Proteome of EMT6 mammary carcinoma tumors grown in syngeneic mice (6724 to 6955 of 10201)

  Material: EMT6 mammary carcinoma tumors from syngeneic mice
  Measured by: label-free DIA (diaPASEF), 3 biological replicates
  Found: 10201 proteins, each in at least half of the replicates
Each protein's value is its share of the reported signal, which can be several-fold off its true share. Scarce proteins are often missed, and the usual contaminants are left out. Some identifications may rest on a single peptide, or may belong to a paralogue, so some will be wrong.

rank	gene	accession	protein name	abundance (ppm)
6724	Naalad2	Q9CZR2	N-acetylated-alpha-linked acidic dipeptidase 2	5.7
6725	Tab2	Q99K90	TGF-beta-activated kinase 1 and MAP3K7-binding protein 2	5.7
6726	Acod1	P54987	Cis-aconitate decarboxylase	5.7
6727	Kdm1b	Q8CIG3	Lysine-specific histone demethylase 1B	5.7
6728	Scarf2	P59222	Scavenger receptor class F member 2	5.7
6729	Dsn1	Q9CYC5	Kinetochore-associated protein DSN1 homolog	5.7
6730	Med13	Q5SWW4	Mediator of RNA polymerase II transcription subunit 13	5.7
6731	Bcam	Q9R069	Basal cell adhesion molecule	5.7
6732	Rgl1	Q60695	Ral guanine nucleotide dissociation stimulator-like 1	5.7
6733	Sgcd	P82347	Delta-sarcoglycan	5.7
6734	Snx11	Q91WL6	Sorting nexin-11	5.7
6735	Tubgcp4	Q9D4F8	Gamma-tubulin complex component 4	5.7
6736	Tead1	P30051	Transcriptional enhancer factor TEF-1	5.6
6737	Asb6	Q91ZU1	Ankyrin repeat and SOCS box protein 6	5.6
6738	Cxcl10	P17515	C-X-C motif chemokine 10	5.6
6739	Mtif3	Q9CZD5	Translation initiation factor IF-3, mitochondrial	5.6
6740	Gpr137b	Q8BNQ3	Integral membrane protein GPR137B	5.6
6741	Cd200r1	Q9ES57	Cell surface glycoprotein CD200 receptor 1	5.6
6742	Ap5z1	Q3U829	AP-5 complex subunit zeta-1	5.6
6743	Slfn5	Q8CBA2	Schlafen family member 5	5.6
6744	Retreg1	Q8VE91	Reticulophagy regulator 1	5.6
6745	Cmtm6	Q9CZ69	CKLF-like MARVEL transmembrane domain-containing protein 6	5.6
6746	Ifngr1	P15261	Interferon gamma receptor 1	5.6
6747	Fbxw8	Q8BIA4	F-box/WD repeat-containing protein 8	5.6
6748	Smurf2	A2A5Z6	E3 ubiquitin-protein ligase SMURF2	5.6
6749	H2ax	P27661	Histone H2AX	5.6
6750	Pbx2	O35984	Pre-B-cell leukemia transcription factor 2	5.6
6751	Mul1	Q8VCM5	Mitochondrial ubiquitin ligase activator of NFKB 1	5.6
6752	Hif1an	Q8BLR9	Hypoxia-inducible factor 1-alpha inhibitor	5.6
6753	Pole2	O54956	DNA polymerase epsilon subunit 2	5.6
6754	Flt1	P35969	Vascular endothelial growth factor receptor 1	5.6
6755	Ddr1	Q03146	Epithelial discoidin domain-containing receptor 1	5.6
6756	Foxc1	Q61572	Forkhead box protein C1	5.6
6757	Snx33	Q4VAA7	Sorting nexin-33	5.6
6758	Mical2	Q8BML1	[F-actin]-monooxygenase MICAL2	5.6
6759	Rgl3	Q3UYI5	Ral guanine nucleotide dissociation stimulator-like 3	5.6
6760	Tmem100	Q9CQG9	Transmembrane protein 100	5.6
6761	Osbp2	Q5QNQ6	Oxysterol-binding protein 2	5.6
6762	Dnttip2	Q8R2M2	Deoxynucleotidyltransferase terminal-interacting protein 2	5.6
6763	Mrm1	Q99J25	rRNA methyltransferase 1, mitochondrial	5.6
6764	Capn5	O08688	Calpain-5	5.6
6765	Arid4a	F8VPQ2	AT-rich interactive domain-containing protein 4A	5.6
6766	Ube2s	Q921J4	Ubiquitin-conjugating enzyme E2 S	5.6
6767	Map7	O88735	Ensconsin	5.6
6768	Coil	Q5SU73	Coilin	5.6
6769	Cdk8	Q8R3L8	Cyclin-dependent kinase 8	5.6
6770	Hook2	Q7TMK6	Protein Hook homolog 2	5.6
6771	Mapk8ip3	Q9ESN9	C-Jun-amino-terminal kinase-interacting protein 3	5.6
6772	Znf239	P24399	Zinc finger protein 239	5.6
6773	Synrg	Q5SV85	Synergin gamma	5.6
6774	Tpsb2	P21845	Tryptase beta-2	5.6
6775	Gpn1	Q8VCE2	GPN-loop GTPase 1	5.6
6776	Abcb1a	P21447	ATP-dependent translocase ABCB1	5.6
6777	Mlh1	Q9JK91	DNA mismatch repair protein Mlh1	5.6
6778	Asf1b	Q9DAP7	Histone chaperone ASF1B	5.6
6779	Ncoa6	Q9JL19	Nuclear receptor coactivator 6	5.6
6780	Slc22a21/Slc22a5	Q9WTN6	Solute carrier family 22 member 21	5.5
6781	Rttn	Q8R4Y8	Rotatin	5.5
6782	Ssh1	Q76I79	Protein phosphatase Slingshot homolog 1	5.5
6783	Znf687	Q9D2D7	Zinc finger protein 687	5.5
6784	Rmdn2	Q8BSE0	Regulator of microtubule dynamics protein 2	5.5
6785	Ap5m1	Q8BJ63	AP-5 complex subunit mu-1	5.5
6786	Sort1	Q6PHU5	Sortilin	5.5
6787	Cyria	Q8BHZ0	CYFIP-related Rac1 interactor A	5.5
6788	Cd300a	Q6SJQ0	CMRF35-like molecule 8	5.5
6789	Dffa	O54786	DNA fragmentation factor subunit alpha	5.5
6790	Plekho1	Q9JIY0	Pleckstrin homology domain-containing family O member 1	5.5
6791	Zfand6	Q9DCH6	AN1-type zinc finger protein 6	5.5
6792	Vamp5	Q9Z2P8	Vesicle-associated membrane protein 5	5.5
6793	Wdr35	Q8BND3	WD repeat-containing protein 35	5.5
6794	Orc2	Q60862	Origin recognition complex subunit 2	5.5
6795	Adat3	Q6PAT0	Probable inactive tRNA-specific adenosine deaminase-like protein 3	5.5
6796	Hgf	Q08048	Hepatocyte growth factor	5.5
6797	Arnt	P53762	Aryl hydrocarbon receptor nuclear translocator	5.5
6798	P2ry6	Q9ERK9	P2Y purinoceptor 6	5.5
6799	Gon7	P0C8B4	EKC/KEOPS complex subunit GON7	5.5
6800	Mtrr	Q8C1A3	Methionine synthase reductase	5.5
6801	Mxi1	P50540	Max-interacting protein 1	5.5
6802	Fastkd5	Q7TMV3	FAST kinase domain-containing protein 5, mitochondrial	5.5
6803	Nckipsd	Q9ESJ4	NCK-interacting protein with SH3 domain	5.5
6804	Myo10	F8VQB6	Unconventional myosin-X	5.5
6805	Orai2	Q8BH10	Protein orai-2	5.5
6806	Mkrn2	Q9ERV1	E3 ubiquitin-protein ligase makorin-2	5.5
6807	Hebp2	Q9WU63	Heme-binding protein 2	5.5
6808	Slc2a8	Q9JIF3	Solute carrier family 2, facilitated glucose transporter member 8	5.5
6809	Plscr4	P58196	Phospholipid scramblase 4	5.5
6810	Gpn3	Q9D3W4	GPN-loop GTPase 3	5.5
6811	Zfyve16	Q80U44	Zinc finger FYVE domain-containing protein 16	5.5
6812	Ninj1	O70131	Ninjurin-1	5.5
6813	Prkd3	Q8K1Y2	Serine/threonine-protein kinase D3	5.5
6814	Recql	Q9Z129	ATP-dependent DNA helicase Q1	5.5
6815	Ifit2	Q64112	Interferon-induced protein with tetratricopeptide repeats 2	5.5
6816	Tcf7l2	Q924A0	Transcription factor 7-like 2	5.5
6817	Asb3	Q9WV72	Ankyrin repeat and SOCS box protein 3	5.5
6818	Ablim1	Q8K4G5	Actin-binding LIM protein 1	5.5
6819	Anapc16	Q9CPV2	Anaphase-promoting complex subunit 16	5.5
6820	Mea1	Q64327	Male-enhanced antigen 1	5.5
6821	Nsd3	Q6P2L6	Histone-lysine N-methyltransferase NSD3	5.5
6822	Rasa2	P58069	Ras GTPase-activating protein 2	5.5
6823	Gpr183	Q3U6B2	G-protein coupled receptor 183	5.5
6824	Rab20	P35295	Ras-related protein Rab-20	5.5
6825	Maco1	Q7TQE6	Macoilin	5.4
6826	Apbb2	Q9DBR4	Amyloid beta precursor protein binding family B member 2	5.4
6827	Desi1	Q9CQT7	Desumoylating isopeptidase 1	5.4
6828	Ap5s1	Q9D742	AP-5 complex subunit sigma-1	5.4
6829	Arl6	O88848	ADP-ribosylation factor-like protein 6	5.4
6830	Nab1	Q61122	NGFI-A-binding protein 1	5.4
6831	Nfatc2	Q60591	Nuclear factor of activated T-cells, cytoplasmic 2	5.4
6832	Ldb1	P70662	LIM domain-binding protein 1	5.4
6833	Dctd	Q8K2D6	Deoxycytidylate deaminase	5.4
6834	Wdr73	Q9CWR1	Integrator complex assembly factor WDR73	5.4
6835	Aspa	Q8R3P0	Aspartoacylase	5.4
6836	Lrrc14	Q8VC16	Leucine-rich repeat-containing protein 14	5.4
6837	Stard8	Q8K031	StAR-related lipid transfer protein 8	5.4
6838	Arid4b	A2CG63	AT-rich interactive domain-containing protein 4B	5.4
6839	Myl3	P09542	Myosin light chain 3	5.4
6840	Tmem176a	Q9DCS1	Transmembrane protein 176A	5.4
6841	Pstpip2	Q99M15	Proline-serine-threonine phosphatase-interacting protein 2	5.4
6842	P2ry12	Q9CPV9	P2Y purinoceptor 12	5.4
6843	Szt2	A2A9C3	KICSTOR complex protein SZT2	5.4
6844	Edem1	Q925U4	ER degradation-enhancing alpha-mannosidase-like protein 1	5.4
6845	Hacl1	Q9QXE0	2-hydroxyacyl-CoA lyase 1	5.4
6846	Tmem9	Q9CR23	Proton-transporting V-type ATPase complex assembly regulator TMEM9	5.4
6847	Rbfa	Q6P3B9	Putative ribosome-binding factor A, mitochondrial	5.4
6848	Abcc5	Q9R1X5	ATP-binding cassette sub-family C member 5	5.4
6849	Loxl1	P97873	Lysyl oxidase homolog 1	5.4
6850	Mtnd4l	P03903	NADH-ubiquinone oxidoreductase chain 4L	5.4
6851	Sco1	Q5SUC9	Protein SCO1 homolog, mitochondrial	5.4
6852	Mcpt1	P11034	Mast cell protease 1	5.4
6853	Tor2a	Q8R1J9	Torsin-2A	5.4
6854	St6galnac4	Q9R2B6	Alpha-N-acetyl-neuraminyl-2,3-beta-galactosyl-1,3-N-acetyl-galactosaminide alpha-2,6-sialyltransferase	5.3
6855	Tmem237	Q3V0J1	Transmembrane protein 237	5.3
6856	Sec14l1	A8Y5H7	SEC14-like protein 1	5.3
6857	Rngtt	O55236	mRNA-capping enzyme	5.3
6858	Fgl2	P12804	Fibroleukin	5.3
6859	Eif4ebp1	Q60876	Eukaryotic translation initiation factor 4E-binding protein 1	5.3
6860	Afg2b	A0A7N9VSG0	ATPase family gene 2 protein homolog B	5.3
6861	Plekhh3	Q8VCE9	Pleckstrin homology domain-containing family H member 3	5.3
6862	Atg4c	Q811C2	Cysteine protease ATG4C	5.3
6863	Abi3	Q8BYZ1	ABI gene family member 3	5.3
6864	Cyb561d1	A2AE42	Probable transmembrane reductase CYB561D1	5.3
6865	Pomp	Q9CQT5	Proteasome maturation protein	5.3
6866	Fgfr1	P16092	Fibroblast growth factor receptor 1	5.3
6867	Sh3d19	Q91X43	SH3 domain-containing protein 19	5.3
6868	Angptl6	Q8R0Z6	Angiopoietin-related protein 6	5.3
6869	Ly96	Q9JHF9	Lymphocyte antigen 96	5.3
6870	Raet1a	O08602	Retinoic acid early-inducible protein 1-alpha	5.3
6871	Bex6	Q3TZW7	Protein BEX6	5.3
6872	Bbs7	Q8K2G4	BBSome complex member BBS7	5.3
6873	Atg4a	Q8C9S8	Cysteine protease ATG4A	5.3
6874	Mst1	P26928	Hepatocyte growth factor-like protein	5.3
6875	Pus3	Q9JI38	tRNA pseudouridine(38/39) synthase	5.3
6876	Mef2d	Q63943	Myocyte-specific enhancer factor 2D	5.3
6877	Dbndd2	Q9CRD4	Dysbindin domain-containing protein 2	5.3
6878	Phf1	Q9Z1B8	PHD finger protein 1	5.3
6879	Pxmp4	Q9JJW0	Peroxisomal membrane protein 4	5.3
6880	Gtpbp8	Q9CY28	GTP-binding protein 8	5.3
6881	Cul7	Q8VE73	Cullin-7	5.3
6882	Atp13a3	Q5XF89	Polyamine-transporting ATPase 13A3	5.3
6883	S100b	P50114	Protein S100-B	5.3
6884	Oxnad1	Q8VE38	Oxidoreductase NAD-binding domain-containing protein 1	5.3
6885	C1qtnf6	Q6IR41	Complement C1q tumor necrosis factor-related protein 6	5.3
6886	Rpusd4	Q9CWX4	Pseudouridylate synthase RPUSD4, mitochondrial	5.3
6887	Gzmd	P11033	Granzyme D	5.3
6888	Gabpb2	P81069	GA-binding protein subunit beta-2	5.3
6889	Rab19	P35294	Ras-related protein Rab-19	5.3
6890	Pnkd	Q69ZP3	Probable thioesterase PNKD	5.2
6891	Ccnd1	P25322	G1/S-specific cyclin-D1	5.2
6892	Mthfd2l	D3YZG8	Bifunctional methylenetetrahydrofolate dehydrogenase/cyclohydrolase 2, mitochondrial	5.2
6893	Mafk	Q61827	Transcription factor MafK	5.2
6894	Ski	Q60698	Ski oncogene	5.2
6895	Phlda1	Q62392	Pleckstrin homology-like domain family A member 1	5.2
6896	Zeb2	Q9R0G7	Zinc finger E-box-binding homeobox 2	5.2
6897	Pus7l	Q8CE46	Pseudouridylate synthase PUS7L	5.2
6898	Tle5	P63002	TLE family member 5	5.2
6899	Atg4d	Q8BGV9	Cysteine protease ATG4D	5.2
6900	Apc2	Q9Z1K7	Adenomatous polyposis coli protein 2	5.2
6901	Cep41	Q99NF3	Centrosomal protein of 41 kDa	5.2
6902	Q5XFZ0	Q5XFZ0	UPF0711 protein C18orf21 homolog	5.2
6903	Ncapd3	Q6ZQK0	Condensin-2 complex subunit D3	5.2
6904	Plac9	Q8K262	Placenta-specific protein 9	5.2
6905	Fig4	Q91WF7	Polyphosphoinositide phosphatase	5.2
6906	Gab2	Q9Z1S8	GRB2-associated-binding protein 2	5.2
6907	Olfml2b	Q3V1G4	Olfactomedin-like protein 2B	5.2
6908	Nkiras2	Q9CR56	NF-kappa-B inhibitor-interacting Ras-like protein 2	5.2
6909	Dhdds	Q99KU1	Dehydrodolichyl diphosphate synthase complex subunit Dhdds	5.2
6910	Prss23	Q9D6X6	Serine protease 23	5.2
6911	Sema7a	Q9QUR8	Semaphorin-7A	5.2
6912	Rab28	Q99KL7	Ras-related protein Rab-28	5.2
6913	F8a1	Q00558	40-kDa huntingtin-associated protein	5.2
6914	Gabpb1	Q00420	GA-binding protein subunit beta-1	5.2
6915	B1ARW8	B1ARW8	Uncharacterized protein C1orf122 homolog	5.2
6916	Atp1a3	Q6PIC6	Sodium/potassium-transporting ATPase subunit alpha-3	5.2
6917	Kptn	Q8VCX6	KICSTOR complex protein kaptin	5.2
6918	Podn	Q7TQ62	Podocan	5.2
6919	Chek2	Q9Z265	Serine/threonine-protein kinase Chk2	5.2
6920	Cyfip2	Q5SQX6	Cytoplasmic FMR1-interacting protein 2	5.2
6921	Itga4	Q00651	Integrin alpha-4	5.2
6922	Cic	Q924A2	Protein capicua homolog	5.2
6923	Mpdz	Q8VBX6	Multiple PDZ domain protein	5.2
6924	Fkbp1b	Q9Z2I2	Peptidyl-prolyl cis-trans isomerase FKBP1B	5.2
6925	Csnk1g1	Q8BTH8	Casein kinase I isoform gamma-1	5.2
6926	Tmem222	Q8BVA2	Transmembrane protein 222	5.2
6927	Dvl1	P51141	Segment polarity protein dishevelled homolog DVL-1	5.2
6928	Rnf139	Q7TMV1	E3 ubiquitin-protein ligase RNF139	5.2
6929	Mvb12b	Q6KAU4	Multivesicular body subunit 12B	5.2
6930	Eaf1	Q9D4C5	ELL-associated factor 1	5.2
6931	Thap11	Q9JJD0	THAP domain-containing protein 11	5.2
6932	Ino80c	Q8BHA0	INO80 complex subunit C	5.2
6933	Fgd6	Q69ZL1	FYVE, RhoGEF and PH domain-containing protein 6	5.2
6934	Inpp4a	Q9EPW0	Inositol polyphosphate-4-phosphatase type I A	5.2
6935	Cep85	Q8BMK0	Centrosomal protein of 85 kDa	5.2
6936	Rhoj	Q9ER71	Rho-related GTP-binding protein RhoJ	5.2
6937	Sh3bp4	Q921I6	SH3 domain-binding protein 4	5.2
6938	Tmem39b	Q810L4	Transmembrane protein 39B	5.2
6939	Zdhhc7	Q91WU6	Palmitoyltransferase ZDHHC7	5.2
6940	Ms4a1	P19437	B-lymphocyte antigen CD20	5.1
6941	Ss18	Q62280	Protein SSXT	5.1
6942	Tlcd3a	Q5ND56	TLC domain-containing protein 3A	5.1
6943	Cep128	Q8BI22	Centrosomal protein of 128 kDa	5.1
6944	Plekhm2	Q80TQ5	Pleckstrin homology domain-containing family M member 2	5.1
6945	Sema4a	Q62178	Semaphorin-4A	5.1
6946	Miga2	Q8BK03	Mitoguardin 2	5.1
6947	Irag2	Q60664	Inositol 1,4,5-triphosphate receptor associated 2	5.1
6948	Erf	P70459	ETS domain-containing transcription factor ERF	5.1
6949	Pan2	Q8BGF7	PAN2-PAN3 deadenylation complex catalytic subunit Pan2	5.1
6950	Tgif2	Q8C0Y1	Homeobox protein TGIF2	5.1
6951	Zfhx3	Q61329	Zinc finger homeobox protein 3	5.1
6952	Tmem101	Q91VP7	Transmembrane protein 101	5.1
6953	Mospd1	Q8VEL0	Motile sperm domain-containing protein 1	5.1
6954	Rasal3	Q8C2K5	RAS protein activator like-3	5.1
6955	Pusl1	A2ADA5	tRNA pseudouridine synthase-like 1	5.1